== Saccharomyces cerevisiae MDS3 Negative regulator of sporulation MDS3 ==

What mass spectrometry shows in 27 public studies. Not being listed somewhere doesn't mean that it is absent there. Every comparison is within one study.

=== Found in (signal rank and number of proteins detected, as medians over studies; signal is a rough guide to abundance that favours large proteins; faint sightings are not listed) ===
cultured cells — no. 2300 of 4000 (19 studies, middle half 1700 to 2600)

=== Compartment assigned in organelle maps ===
cytosol — yeast cells
nucleus (UniProt gives cytoplasm) — yeast cells

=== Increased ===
Saccharomyces cerevisiae cells; ethanol vs glucose as carbon source, wild type: 2.5× (n=4)

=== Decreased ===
Saccharomyces cerevisiae W303-derived yeast cells; atg13 pho81 double deletion vs wild type, both under phosphate starvation: 1.7× (n=3)
haploid Saccharomyces cerevisiae cells grown in SCD medium; prior heat shock vs no heat shock, 1 h glucose starvation with antimycin A: 1.7× (n=4)

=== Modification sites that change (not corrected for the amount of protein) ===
S1184 phosphorylation (P53094): Saccharomyces cerevisiae wild-type cells grown in synthetic dextrose complete medium; nitrogen starvation vs exponential growth, wild type: 1.6× higher (n=6)
S1184 phosphorylation (P53094): Saccharomyces cerevisiae BY4741 cells; starvation vs exponential growth: 2.9× higher (n=2)
S1187 phosphorylation (P53094): Saccharomyces cerevisiae BY4741 cells; starvation vs exponential growth: 2.8× lower (n=2)
S1204 phosphorylation (P53094): Saccharomyces cerevisiae wild-type cells grown in synthetic dextrose complete medium; nitrogen starvation vs exponential growth, wild type: 1.6× higher (n=6)
S1207 phosphorylation (P53094): Saccharomyces cerevisiae wild-type cells grown in synthetic dextrose complete medium; nitrogen starvation vs exponential growth, wild type: 2.8× lower (n=6)
S1387 phosphorylation (P53094): Saccharomyces cerevisiae cells grown in SD medium; 8 days of starvation vs exponential growth, both untreated: 4.1× lower (n=3)
S1387 phosphorylation (P53094): Saccharomyces cerevisiae wild-type cells grown in synthetic dextrose complete medium; nitrogen starvation vs exponential growth, wild type: 1.5× lower (n=6)
S1387 phosphorylation (P53094): Saccharomyces cerevisiae BY4741 cells; starvation vs exponential growth: 6.6× lower (n=2)
S1486 phosphorylation (P53094): Saccharomyces cerevisiae cells grown in SD medium; 8 days of starvation vs exponential growth, both untreated: quantified only in day 8 untreated (n=3)
S472 phosphorylation (P53094): Saccharomyces cerevisiae cells grown in synthetic dextrose complete medium; rapamycin for 1 h vs untreated, in npr1 deletion cells: 2.1× lower (n=3)
S472 phosphorylation (P53094): Saccharomyces cerevisiae BY4741 cells; starvation vs exponential growth: 6.9× higher (n=2)
S618 phosphorylation (P53094): Saccharomyces cerevisiae wild-type cells grown in synthetic dextrose complete medium; nitrogen starvation vs exponential growth, wild type: 2.4× higher (n=6)
S618 and/or S621 phosphorylation (P53094): Saccharomyces cerevisiae cells grown in SD medium; 8 days of starvation vs exponential growth, both untreated: 2.6× lower (n=3)
S618 and/or S621 phosphorylation (P53094): Saccharomyces cerevisiae cells grown in SD medium; heat shock vs exponential growth, both untreated: 2.9× lower (n=3)
S621 phosphorylation (P53094): Saccharomyces cerevisiae wild-type cells grown in synthetic dextrose complete medium; nitrogen starvation vs exponential growth, wild type: 1.8× lower (n=6)
S693 phosphorylation (P53094): Saccharomyces cerevisiae cells grown in SD medium; PKA inhibitor vs untreated, in exponential growth: 3.6× lower (n=3)
S693 phosphorylation (P53094): Saccharomyces cerevisiae cells grown in SD medium; 8 days of starvation vs exponential growth, both untreated: 4.1× lower (n=3)
S693 phosphorylation (P53094): Saccharomyces cerevisiae BY4741 cells; starvation vs exponential growth: 3.6× lower (n=2)
S698 phosphorylation (P53094): Saccharomyces cerevisiae cells grown in SD medium; PKA inhibitor vs untreated, in exponential growth: 5.6× lower (n=3)
S698 phosphorylation (P53094): Saccharomyces cerevisiae cells grown in SD medium; 8 days of starvation vs exponential growth, both untreated: 2.7× lower (n=3)
S698 phosphorylation (P53094): Saccharomyces cerevisiae BY4741 cells; starvation vs exponential growth: 2.1× higher (n=2)
S756 and/or S757 phosphorylation (P53094): Saccharomyces cerevisiae BY4741 cells; starvation vs exponential growth: 9× higher (n=2)
S770 phosphorylation (P53094): Saccharomyces cerevisiae cells grown in SD medium; heat shock vs exponential growth, both untreated: 2.2× lower (n=3)
S770 phosphorylation (P53094): Saccharomyces cerevisiae BY4741 cells; starvation vs exponential growth: 1.9× higher (n=2)
S781 phosphorylation (P53094): Saccharomyces cerevisiae BY4741 cells; starvation vs exponential growth: 1.9× higher (n=2)
S786 phosphorylation (P53094): Saccharomyces cerevisiae wild-type cells grown in synthetic dextrose complete medium; nitrogen starvation vs exponential growth, wild type: 1.5× lower (n=6)
S828 phosphorylation (P53094): Saccharomyces cerevisiae wild-type cells grown in synthetic dextrose complete medium; nitrogen starvation vs exponential growth, wild type: 1.6× higher (n=6)
S891 phosphorylation (P53094): Saccharomyces cerevisiae wild-type cells grown in synthetic dextrose complete medium; nitrogen starvation vs exponential growth, wild type: 1.6× lower (n=6)
S904 phosphorylation (P53094): Saccharomyces cerevisiae wild-type cells grown in synthetic dextrose complete medium; nitrogen starvation vs exponential growth, wild type: 2.1× lower (n=6)
S919 phosphorylation (P53094): Saccharomyces cerevisiae cells grown in SD medium; 8 days of starvation vs exponential growth, both untreated: 5.7× lower (n=3)
S928 phosphorylation (P53094): Saccharomyces cerevisiae wild-type cells grown in synthetic dextrose complete medium; nitrogen starvation vs exponential growth, wild type: 1.8× lower (n=6)
S934 phosphorylation (P53094): Saccharomyces cerevisiae cells grown in SD medium; PKA inhibitor vs untreated, in exponential growth: 5.9× lower (n=3)
S934 phosphorylation (P53094): Saccharomyces cerevisiae cells grown in SD medium; 8 days of starvation vs exponential growth, both untreated: 3.3× lower (n=3)
S934 phosphorylation (P53094): Saccharomyces cerevisiae cells grown in SD medium; heat shock vs exponential growth, both untreated: 2.1× lower (n=3)
S948 phosphorylation (P53094): Saccharomyces cerevisiae BY4741 cells; starvation vs exponential growth: 7.5× higher (n=2)
S950 phosphorylation (P53094): Saccharomyces cerevisiae cells grown in synthetic dextrose complete medium; rapamycin for 1 h vs untreated, in npr1 deletion cells: 2.8× higher (n=3)
T1203 phosphorylation (P53094): Saccharomyces cerevisiae BY4741 cells; starvation vs exponential growth: 1.8× higher (n=2)
T676 phosphorylation (P53094): Saccharomyces cerevisiae wild-type cells grown in synthetic dextrose complete medium; nitrogen starvation vs exponential growth, wild type: 2.8× lower (n=6)
T795 phosphorylation (P53094): Saccharomyces cerevisiae BY4741 cells; starvation vs exponential growth: 1.8× higher (n=2)
T920 phosphorylation (P53094): Saccharomyces cerevisiae cells grown in SD medium; 8 days of starvation vs exponential growth, both untreated: 4.2× lower (n=3)
T920 phosphorylation (P53094): Saccharomyces cerevisiae cells grown in SD medium; heat shock vs exponential growth, both untreated: 2× lower (n=3)
T920 phosphorylation (P53094): Saccharomyces cerevisiae wild-type cells grown in synthetic dextrose complete medium; nitrogen starvation vs exponential growth, wild type: 1.5× higher (n=6)
T949 phosphorylation (P53094): Saccharomyces cerevisiae wild-type cells grown in synthetic dextrose complete medium; nitrogen starvation vs exponential growth, wild type: 2.5× higher (n=6)
T969 phosphorylation (P53094): Saccharomyces cerevisiae wild-type cells grown in synthetic dextrose complete medium; nitrogen starvation vs exponential growth, wild type: 1.9× lower (n=6)